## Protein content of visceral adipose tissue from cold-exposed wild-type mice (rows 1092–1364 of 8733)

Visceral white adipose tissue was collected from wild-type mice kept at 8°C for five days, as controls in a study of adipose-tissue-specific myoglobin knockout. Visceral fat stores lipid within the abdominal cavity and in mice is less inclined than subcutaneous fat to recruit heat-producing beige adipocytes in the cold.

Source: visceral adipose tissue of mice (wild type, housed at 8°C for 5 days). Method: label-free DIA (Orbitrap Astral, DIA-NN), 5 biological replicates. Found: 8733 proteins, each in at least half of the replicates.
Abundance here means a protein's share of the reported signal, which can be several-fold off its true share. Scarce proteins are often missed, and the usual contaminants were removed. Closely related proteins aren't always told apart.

1092. cAMP-dependent protein kinase catalytic subunit alpha (Prkaca)	99 ppm
1093. Adenosine 5'-monophosphoramidase HINT1 (Hint1)	99 ppm
1094. NAD(P) transhydrogenase, mitochondrial (Nnt)	99 ppm
1095. Xaa-Pro dipeptidase (Pepd)	99 ppm
1096. Cytochrome c oxidase subunit 7C, mitochondrial (Cox7c)	99 ppm
1097. Osteoclast-stimulating factor 1 (Ostf1)	99 ppm
1098. Myeloid leukemia factor 2 (Mlf2)	99 ppm
1099. Plasma protease C1 inhibitor (Serping1)	99 ppm
1100. AP-2 complex subunit beta (Ap2b1)	99 ppm
1101. Major urinary protein 17 (Mup17)	98 ppm
1102. Large ribosomal subunit protein eL13 (Rpl13)	98 ppm
1103. Mesencephalic astrocyte-derived neurotrophic factor (Manf)	98 ppm
1104. ATP-binding cassette sub-family D member 3 (Abcd3)	98 ppm
1105. ELAV-like protein 1 (Elavl1)	98 ppm
1106. Far upstream element-binding protein 2 (Khsrp)	98 ppm
1107. Fetuin-B (Fetub)	98 ppm
1108. Aldehyde dehydrogenase family 3 member B1 (Aldh3b1)	98 ppm
1109. NADH dehydrogenase [ubiquinone] 1 alpha subcomplex subunit 9, mitochondrial (Ndufa9)	98 ppm
1110. Neuroplastin (Nptn)	98 ppm
1111. UDP-glucuronosyltransferase 2B17 (Ugt2b17)	98 ppm
1112. Plexin-A4 (Plxna4)	97 ppm
1113. Tubulin-specific chaperone A (Tbca)	97 ppm
1114. SERPINE1 mRNA-binding protein 1 (Serbp1)	97 ppm
1115. Acyl-coenzyme A thioesterase 2, mitochondrial (Acot2)	97 ppm
1116. Cytochrome b5 type B (Cyb5b)	97 ppm
1117. Tripeptidyl-peptidase 2 (Tpp2)	97 ppm
1118. 1,4-alpha-glucan-branching enzyme (Gbe1)	97 ppm
1119. UDP-N-acetylhexosamine pyrophosphorylase-like protein 1 (Uap1l1)	97 ppm
1120. LIM and senescent cell antigen-like-containing domain protein 2 (Lims2)	97 ppm
1121. GTPase HRas (Hras)	97 ppm
1122. Rab3 GTPase-activating protein catalytic subunit (Rab3gap1)	96 ppm
1123. Ubiquitin-conjugating enzyme E2 D3 (Ube2d3)	96 ppm
1124. NADH dehydrogenase [ubiquinone] 1 alpha subcomplex subunit 11 (Ndufa11)	96 ppm
1125. Large ribosomal subunit protein eL34 (Rpl34)	96 ppm
1126. Mitochondrial import inner membrane translocase subunit TIM50 (Timm50)	96 ppm
1127. Septin-9 (Septin9)	96 ppm
1128. NADH dehydrogenase [ubiquinone] 1 beta subcomplex subunit 11, mitochondrial (Ndufb11)	95 ppm
1129. Actin-binding LIM protein 1 (Ablim1)	95 ppm
1130. Uroplakin-3b (Upk3b)	95 ppm
1131. Ras-related protein Rab-32 (Rab32)	95 ppm
1132. Dihydrofolate reductase (Dhfr)	95 ppm
1133. Tripeptidyl-peptidase 1 (Tpp1)	95 ppm
1134. Sterol 26-hydroxylase, mitochondrial (Cyp27a1)	95 ppm
1135. 2-oxoisovalerate dehydrogenase subunit alpha, mitochondrial (Bckdha)	95 ppm
1136. Cytosolic 5'-nucleotidase 3A (Nt5c3a)	95 ppm
1137. Dipeptidyl peptidase 1 (Ctsc)	95 ppm
1138. Protein-glutamine gamma-glutamyltransferase 2 (Tgm2)	95 ppm
1139. Small nuclear ribonucleoprotein Sm D1 (Snrpd1)	95 ppm
1140. Dedicator of cytokinesis protein 8 (Dock8)	95 ppm
1141. EGF-containing fibulin-like extracellular matrix protein 1 (Efemp1)	94 ppm
1142. Sushi, von Willebrand factor type A, EGF and pentraxin domain-containing protein 1 (Svep1)	94 ppm
1143. Amine oxidase [flavin-containing] B (Maob)	93 ppm
1144. Receptor-type tyrosine-protein phosphatase beta (Ptprb)	93 ppm
1145. E3 ubiquitin-protein ligase TRIM65 (Trim65)	93 ppm
1146. Acyl-coenzyme A diphosphatase FITM2 (Fitm2)	93 ppm
1147. Thioredoxin reductase 1, cytoplasmic (Txnrd1)	93 ppm
1148. Cytoplasmic dynein 1 light intermediate chain 1 (Dync1li1)	92 ppm
1149. Ras-related protein Rab-6A (Rab6a)	92 ppm
1150. NADH dehydrogenase [ubiquinone] 1 beta subcomplex subunit 5, mitochondrial (Ndufb5)	92 ppm
1151. Pyruvate dehydrogenase protein X component, mitochondrial (Pdhx)	92 ppm
1152. Clustered mitochondria protein homolog (Cluh)	92 ppm
1153. Cytoplasmic FMR1-interacting protein 1 (Cyfip1)	92 ppm
1154. Myosin light chain 6B (Myl6b)	92 ppm
1155. Integrin beta-2 (Itgb2)	91 ppm
1156. Phosphatidylinositol transfer protein beta isoform (Pitpnb)	91 ppm
1157. Peroxiredoxin-4 (Prdx4)	91 ppm
1158. 26S proteasome regulatory subunit 10B (Psmc6)	91 ppm
1159. V-type proton ATPase subunit C 1 (Atp6v1c1)	91 ppm
1160. Ras-related protein Rab-35 (Rab35)	90 ppm
1161. V-type proton ATPase subunit H (Atp6v1h)	90 ppm
1162. Thioredoxin domain-containing protein 5 (Txndc5)	90 ppm
1163. Dynein light chain 1, cytoplasmic (Dynll1)	90 ppm
1164. Kinesin-1 heavy chain (Kif5b)	90 ppm
1165. Sarcoplasmic/endoplasmic reticulum calcium ATPase 3 (Atp2a3)	90 ppm
1166. Adenosine 5'-monophosphoramidase HINT2 (Hint2)	90 ppm
1167. Serine/arginine-rich splicing factor 7 (Srsf7)	90 ppm
1168. CD81 antigen (Cd81)	90 ppm
1169. Basal cell adhesion molecule (Bcam)	90 ppm
1170. Phosphoribosyl pyrophosphate synthase-associated protein 2 (Prpsap2)	90 ppm
1171. Protein NipSnap homolog 2 (Nipsnap2)	90 ppm
1172. Protein fem-1 homolog B (Fem1b)	90 ppm
1173. Alpha-N-acetylgalactosaminidase (Naga)	90 ppm
1174. Large ribosomal subunit protein uL24 (Rpl26)	90 ppm
1175. Aminoacyl tRNA synthase complex-interacting multifunctional protein 1 (Aimp1)	89 ppm
1176. TAR DNA-binding protein 43 (Tardbp)	89 ppm
1177. Protein VAC14 homolog (Vac14)	89 ppm
1178. Mesoderm-specific transcript protein (Mest)	89 ppm
1179. Spermidine synthase (Srm)	89 ppm
1180. Eukaryotic translation initiation factor 3 subunit E (Eif3e)	89 ppm
1181. Tropomyosin alpha-3 chain (Tpm3)	88 ppm
1182. UDP-glucose 4-epimerase (Gale)	88 ppm
1183. Beta-2-microglobulin (B2m)	88 ppm
1184. Serine hydrolase BPHL (Bphl)	88 ppm
1185. Charged multivesicular body protein 5 (Chmp5)	88 ppm
1186. Fibronectin (Fn1)	88 ppm
1187. Elongin-C (Eloc)	88 ppm
1188. 26S proteasome non-ATPase regulatory subunit 7 (Psmd7)	88 ppm
1189. Synaptobrevin homolog YKT6 (Ykt6)	87 ppm
1190. Gamma-aminobutyric acid receptor-associated protein-like 2 (Gabarapl2)	87 ppm
1191. Trans-L-3-hydroxyproline dehydratase (L3hypdh)	87 ppm
1192. Glutathione peroxidase 7 (Gpx7)	87 ppm
1193. Core histone macro-H2A.1 (Macroh2a1)	87 ppm
1194. Protein Z-dependent protease inhibitor (Serpina10)	87 ppm
1195. Acylamino-acid-releasing enzyme (Apeh)	87 ppm
1196. Kinesin light chain 1 (Klc1)	87 ppm
1197. RalBP1-associated Eps domain-containing protein 2 (Reps2)	87 ppm
1198. MICOS complex subunit Mic27 (Apool)	87 ppm
1199. Heterogeneous nuclear ribonucleoprotein H2 (Hnrnph2)	87 ppm
1200. Translocator protein (Tspo)	87 ppm
1201. Steryl-sulfatase (Sts)	87 ppm
1202. Quinone oxidoreductase-like protein 2 (Cryzl2)	86 ppm
1203. Ig heavy chain V region 1-62-3 (Ighv1-62-3/Ighv1-72)	86 ppm
1204. Isochorismatase domain-containing protein 2A (Isoc2a)	86 ppm
1205. Calcineurin B homologous protein 1 (Chp1)	86 ppm
1206. Copine-1 (Cpne1)	86 ppm
1207. Xaa-Pro aminopeptidase 1 (Xpnpep1)	86 ppm
1208. N-lysine methyltransferase SMYD2 (Smyd2)	86 ppm
1209. Vacuolar protein sorting-associated protein 11 homolog (Vps11)	86 ppm
1210. Large ribosomal subunit protein eL27 (Rpl27)	86 ppm
1211. Sterol-4-alpha-carboxylate 3-dehydrogenase, decarboxylating (Nsdhl)	86 ppm
1212. Ankyrin-2 (Ank2)	85 ppm
1213. Myoferlin (Myof)	85 ppm
1214. Hexokinase-2 (Hk2)	85 ppm
1215. FAS-associated factor 1 (Faf1)	85 ppm
1216. Ragulator complex protein LAMTOR3 (Lamtor3)	85 ppm
1217. Eukaryotic translation initiation factor 3 subunit F (Eif3f)	85 ppm
1218. Platelet endothelial cell adhesion molecule (Pecam1)	85 ppm
1219. Trafficking protein particle complex subunit 3 (Trappc3)	85 ppm
1220. Vacuolar protein sorting-associated protein 26B (Vps26b)	85 ppm
1221. Cytochrome c oxidase subunit 3 (mt-Co3)	85 ppm
1222. Inter-alpha-trypsin inhibitor heavy chain H2 (Itih2)	85 ppm
1223. Glycerol-3-phosphate dehydrogenase, mitochondrial (Gpd2)	85 ppm
1224. Transmembrane 9 superfamily member 3 (Tm9sf3)	85 ppm
1225. Proteasome subunit beta type-8 (Psmb8)	84 ppm
1226. Vascular endothelial growth factor receptor 2 (Kdr)	84 ppm
1227. Protein O-mannosyl-transferase TMTC3 (Tmtc3)	84 ppm
1228. 5-oxoprolinase (Oplah)	84 ppm
1229. Large ribosomal subunit protein uL3 (Rpl3)	84 ppm
1230. NADH dehydrogenase [ubiquinone] 1 beta subcomplex subunit 3 (Ndufb3)	84 ppm
1231. Proteasome activator complex subunit 2 (Psme2)	84 ppm
1232. Dolichyl-diphosphooligosaccharide--protein glycosyltransferase subunit DAD1 (Dad1)	83 ppm
1233. Histidine--tRNA ligase, cytoplasmic (Hars1)	83 ppm
1234. Tetratricopeptide repeat protein 38 (Ttc38)	83 ppm
1235. Small ubiquitin-related modifier 2 (Sumo2)	83 ppm
1236. O-phosphoseryl-tRNA(Sec) selenium transferase (Sepsecs)	83 ppm
1237. FUN14 domain-containing protein 2 (Fundc2)	83 ppm
1238. Neurochondrin (Ncdn)	83 ppm
1239. Serine/threonine-protein phosphatase 4 catalytic subunit (Ppp4c)	83 ppm
1240. Regucalcin (Rgn)	83 ppm
1241. [Pyruvate dehydrogenase (acetyl-transferring)] kinase isozyme 4, mitochondrial (Pdk4)	83 ppm
1242. Unconventional myosin-Id (Myo1d)	83 ppm
1243. Large ribosomal subunit protein eL19 (Rpl19)	83 ppm
1244. Beta-centractin (Actr1b)	83 ppm
1245. 1,5-anhydro-D-fructose reductase (Akr1e2)	83 ppm
1246. Monocarboxylate transporter 1 (Slc16a1)	83 ppm
1247. NADH dehydrogenase [ubiquinone] iron-sulfur protein 5 (Ndufs5)	82 ppm
1248. 3-ketodihydrosphingosine reductase (Kdsr)	82 ppm
1249. Lysine--tRNA ligase (Kars1)	82 ppm
1250. Mitochondrial glutamate carrier 1 (Slc25a22)	82 ppm
1251. Bcl-2-like protein 13 (Bcl2l13)	82 ppm
1252. Oligoribonuclease, mitochondrial (Rexo2)	82 ppm
1253. Tapasin (Tapbp)	82 ppm
1254. Retinol-binding protein 4 (Rbp4)	82 ppm
1255. Endoplasmic reticulum resident protein 44 (Erp44)	82 ppm
1256. Protein PALS1 (Pals1)	82 ppm
1257. Nuclear mitotic apparatus protein 1 (Numa1)	81 ppm
1258. Ubiquitin carboxyl-terminal hydrolase 9X (Usp9x)	81 ppm
1259. COP9 signalosome complex subunit 6 (Cops6)	81 ppm
1260. Arginine--tRNA ligase, cytoplasmic (Rars1)	81 ppm
1261. Eukaryotic translation initiation factor 3 subunit G (Eif3g)	81 ppm
1262. 26S proteasome non-ATPase regulatory subunit 8 (Psmd8)	81 ppm
1263. Epidermal growth factor receptor (Egfr)	81 ppm
1264. Serine/threonine-protein phosphatase 6 catalytic subunit (Ppp6c)	81 ppm
1265. Hephaestin (Heph)	80 ppm
1266. Succinate--CoA ligase [GDP-forming] subunit beta, mitochondrial (Suclg2)	80 ppm
1267. Spliceosome-associated protein CWC15 homolog (Cwc15)	80 ppm
1268. TIP41-like protein (Tiprl)	80 ppm
1269. Phosphomannomutase 2 (Pmm2)	80 ppm
1270. Myosin-14 (Myh14)	80 ppm
1271. Mitochondrial adenyl nucleotide antiporter SLC25A24 (Slc25a24)	80 ppm
1272. Syntaxin-4 (Stx4)	80 ppm
1273. Synaptopodin-2 (Synpo2)	80 ppm
1274. Ferrochelatase, mitochondrial (Fech)	80 ppm
1275. Calpain-1 catalytic subunit (Capn1)	80 ppm
1276. Glycogen [starch] synthase, muscle (Gys1)	80 ppm
1277. Collagen alpha-5(VI) chain (Col6a5)	79 ppm
1278. Phenylalanine-4-hydroxylase (Pah)	79 ppm
1279. Phosphatidylinositol-binding clathrin assembly protein (Picalm)	79 ppm
1280. 26S proteasome non-ATPase regulatory subunit 4 (Psmd4)	79 ppm
1281. Filamin-C (Flnc)	79 ppm
1282. Acyl-CoA synthetase short-chain family member 3, mitochondrial (Acss3)	79 ppm
1283. N-acylglucosamine 2-epimerase (Renbp)	79 ppm
1284. Large ribosomal subunit protein uL29 (Rpl35)	79 ppm
1285. Prosaposin (Psap)	79 ppm
1286. REST corepressor 3 (Rcor3)	78 ppm
1287. Large ribosomal subunit protein uL6 (Rpl9)	78 ppm
1288. Mitochondrial fission 1 protein (Fis1)	78 ppm
1289. DCC-interacting protein 13-beta (Appl2)	78 ppm
1290. Leucyl-cystinyl aminopeptidase (Lnpep)	78 ppm
1291. Microtubule-actin cross-linking factor 1, isoforms 1/2/3/4 (Macf1)	78 ppm
1292. Small ribosomal subunit protein uS19 (Rps15)	78 ppm
1293. Endoplasmic reticulum transmembrane helix translocase (Atp13a1)	78 ppm
1294. Galactose mutarotase (Galm)	78 ppm
1295. 2-hydroxyacyl-CoA lyase 1 (Hacl1)	78 ppm
1296. Charged multivesicular body protein 4b (Chmp4b)	77 ppm
1297. Protein SEC13 homolog (Sec13)	77 ppm
1298. Dihydropyrimidinase-related protein 3 (Dpysl3)	77 ppm
1299. Large ribosomal subunit protein eL15 (Rpl15)	77 ppm
1300. Protein kish-A (Tmem167a)	77 ppm
1301. Extended synaptotagmin-2 (Esyt2)	77 ppm
1302. 6-phosphogluconolactonase (Pgls)	77 ppm
1303. ADP-dependent glucokinase (Adpgk)	77 ppm
1304. Protein disulfide-isomerase TMX3 (Tmx3)	77 ppm
1305. Cytoskeleton-associated protein 4 (Ckap4)	77 ppm
1306. Derlin-1 (Derl1)	77 ppm
1307. Complement factor I (Cfi)	77 ppm
1308. RNA polymerase II-associated protein 3 (Rpap3)	77 ppm
1309. NADH dehydrogenase [ubiquinone] flavoprotein 2, mitochondrial (Ndufv2)	77 ppm
1310. Transmembrane emp24 domain-containing protein 5 (Tmed5)	76 ppm
1311. Ig kappa chain V-V region L6 (P01638)	76 ppm
1312. Small ribosomal subunit protein eS24 (Rps24)	76 ppm
1313. Dynamin-like GTPase OPA1, mitochondrial (Opa1)	76 ppm
1314. COP9 signalosome complex subunit 1 (Gps1)	76 ppm
1315. NADH dehydrogenase [ubiquinone] 1 alpha subcomplex subunit 5 (Ndufa5)	76 ppm
1316. Serine/threonine-protein kinase Nek9 (Nek9)	76 ppm
1317. Small ubiquitin-related modifier 3 (Sumo3)	76 ppm
1318. Probable RNA/DNA demethylase ALKBH6 (Alkbh6)	76 ppm
1319. Translin (Tsn)	76 ppm
1320. Medium-chain acyl-CoA ligase ACSF2, mitochondrial (Acsf2)	76 ppm
1321. A-kinase anchor protein 12 (Akap12)	75 ppm
1322. Serine/threonine-protein kinase PAK 2 (Pak2)	75 ppm
1323. Mitochondrial import receptor subunit TOM70 (Tomm70)	75 ppm
1324. Eukaryotic translation initiation factor 3 subunit L (Eif3l)	75 ppm
1325. Myosin-11 (Myh11)	75 ppm
1326. Protein argonaute-2 (Ago2)	75 ppm
1327. Omega-amidase NIT2 (Nit2)	75 ppm
1328. C-type lectin domain family 10 member A (Clec10a)	75 ppm
1329. Enoyl-CoA delta isomerase 2 (Eci2)	74 ppm
1330. Nascent polypeptide-associated complex subunit alpha, muscle-specific form (Naca)	74 ppm
1331. Sideroflexin-3 (Sfxn3)	74 ppm
1332. GTPase KRas (Kras)	74 ppm
1333. Dolichyl-diphosphooligosaccharide--protein glycosyltransferase subunit STT3B (Stt3b)	74 ppm
1334. Peptidyl-prolyl cis-trans isomerase D (Ppid)	74 ppm
1335. Sortilin (Sort1)	74 ppm
1336. Sorting nexin-1 (Snx1)	74 ppm
1337. Pyridoxal phosphate homeostasis protein (Plpbp)	74 ppm
1338. Retinoic acid receptor responder protein 2 (Rarres2)	74 ppm
1339. Pre-B-cell leukemia transcription factor-interacting protein 1 (Pbxip1)	74 ppm
1340. UDP-glucose 6-dehydrogenase (Ugdh)	74 ppm
1341. Serine/arginine-rich splicing factor 3 (Srsf3)	74 ppm
1342. Eukaryotic peptide chain release factor GTP-binding subunit ERF3A (Gspt1)	74 ppm
1343. Lysosome membrane protein 2 (Scarb2)	74 ppm
1344. Catenin alpha-1 (Ctnna1)	74 ppm
1345. Mitofusin-2 (Mfn2)	73 ppm
1346. Eukaryotic translation initiation factor 1 (Eif1)	73 ppm
1347. FH1/FH2 domain-containing protein 1 (Fhod1)	73 ppm
1348. Hepatoma-derived growth factor (Hdgf)	73 ppm
1349. Centrosomal protein of 170 kDa (Cep170)	73 ppm
1350. Activator of 90 kDa heat shock protein ATPase homolog 1 (Ahsa1)	73 ppm
1351. Beta-glucuronidase (Gusb)	73 ppm
1352. Calcium-binding protein 39 (Cab39)	73 ppm
1353. PIH1 domain-containing protein 1 (Pih1d1)	73 ppm
1354. 3-beta-hydroxysteroid-Delta(8),Delta(7)-isomerase (Ebp)	73 ppm
1355. Collagen alpha-1(IV) chain (Col4a1)	73 ppm
1356. Prostaglandin E synthase 3 (Ptges3)	73 ppm
1357. Bromodomain adjacent to zinc finger domain protein 2A (Baz2a)	73 ppm
1358. Transmembrane protein 14C (Tmem14c)	73 ppm
1359. Cystathionine beta-synthase (Cbs)	73 ppm
1360. Small ribosomal subunit protein eS6 (Rps6)	72 ppm
1361. Neurolysin, mitochondrial (Nln)	72 ppm
1362. Asparagine synthetase [glutamine-hydrolyzing] (Asns)	72 ppm
1363. Signal transducer and activator of transcription 1 (Stat1)	72 ppm
1364. Tumor protein D54 (Tpd52l2)	72 ppm